# EHMT2 – Euchromatic histone lysine methyltransferase 2, Chlorocebus sabaeus

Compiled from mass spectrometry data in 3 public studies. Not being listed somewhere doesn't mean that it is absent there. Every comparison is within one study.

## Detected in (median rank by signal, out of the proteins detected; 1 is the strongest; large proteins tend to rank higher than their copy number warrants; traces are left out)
  Vero E6 cells	no. 2700 of 5100 (2 studies, 1800 to 3500)
  COS-7 cells	no. 3500 of 7900 (1 study)
  Vero E6 cells (Chlorocebus sabaeus with Severe acute respiratory syndrome coronavirus 2)	no. 2900 of 5200 (2 studies, 2100 to 3600)